**NDUFA13 – NADH dehydrogenase [ubiquinone] 1 alpha subcomplex subunit 13, Bos taurus**

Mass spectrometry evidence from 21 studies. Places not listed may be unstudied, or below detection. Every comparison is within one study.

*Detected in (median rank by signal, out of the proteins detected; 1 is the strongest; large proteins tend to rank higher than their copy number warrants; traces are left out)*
  skeletal muscle — #180 of 940 (1 study)
  myoblasts — #450 of 4800 (1 study)
  sperm — #370 of 1700 (3 studies, 280 to 650)
  kidney — #740 of 5200 (1 study)
  longissimus thoracis muscle — #390 of 600 (1 study)
  cerebral cortex — #600 of 1200 (1 study)
  blastocyst — #860 of 2000 (1 study)
  arcuate nucleus — #1300 of 4300 (1 study)
  embryo — #920 of 1700 (1 study)
  anterior pituitary — #1600 of 3800 (1 study)
  cumulus cells — #1200 of 2100 (1 study)
  4-6 cell embryo — #1100 of 1600 (1 study)
  MDBK cells — #1700 of 3100 (1 study)
  MDBK cells (Bos taurus with Caprine alphaherpesvirus 1) — #1700 of 3100 (1 study)
  rumen epithelium — #1800 of 3000 (1 study)
  testis — #2800 of 4400 (1 study)

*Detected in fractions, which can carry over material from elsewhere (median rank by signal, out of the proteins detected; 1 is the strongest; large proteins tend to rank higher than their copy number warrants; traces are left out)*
  heart, mitochondria — #18 of 3500 (1 study)
  lens cortex, insoluble fraction — #170 of 1200 (1 study)
  lens cortex, soluble fraction — #130 of 710 (1 study)
  retinal rod outer segment discs, membranes — #100 of 380 (1 study)
  rod outer segments, membranes — #820 of 2900 (1 study)

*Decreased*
  pregnancy month >7 vs month 1-2 [corpus luteum of German Fleckvieh dairy cows]: 1.6× (n=8)

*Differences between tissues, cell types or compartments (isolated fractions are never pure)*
  outer cortex region 1 vs outer cortex region 2 [soluble fraction of lens cortex fiber cells from bovine lenses]: 1.6× lower (n=4)
  outer cortex region 2 vs inner cortex [insoluble fraction of lens cortex fiber cells from bovine lenses]: 1.8× lower (n=4)